== XP_017274562.1 (coactosin-like protein) in Kryptolebias marmoratus ==

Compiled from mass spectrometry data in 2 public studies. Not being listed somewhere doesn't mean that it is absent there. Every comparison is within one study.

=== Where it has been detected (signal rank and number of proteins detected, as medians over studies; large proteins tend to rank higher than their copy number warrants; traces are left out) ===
  brain | rank 130 of 810 (1 study)
  forebrain | rank 280 of 1200 (1 study)
  gonad | rank 230 of 370 (1 study)